## Zea mays Xylanase inhibitor protein 1 (RIXI_1)

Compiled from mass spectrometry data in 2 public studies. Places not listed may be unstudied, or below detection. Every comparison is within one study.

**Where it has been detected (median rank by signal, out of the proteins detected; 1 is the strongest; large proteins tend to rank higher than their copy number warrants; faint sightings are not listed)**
- root: no. 3500 of 5200 (1 study)

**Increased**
- callus induced in culture from immature zygotic embryos of maize Tuxpeño VS-535 vs immature zygotic embryos of maize Tuxpeño VS-535 | callus induced from immature embryo (one month) vs immature embryo | quantified only in Callus from immature (n=3)
- callus induced in culture from mature zygotic embryos of maize Tuxpeño VS-535 vs mature zygotic embryos of maize Tuxpeño VS-535 | callus induced from mature embryo (one month) vs mature embryo | quantified only in Callus from mature (n=3)

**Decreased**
- roots of greenhouse-grown maize plants inoculated with Andropogon virginicus soil rhizobiota | live vs autoclaved Andropogon inoculum, both under ambient moisture | 4.3x (n=3)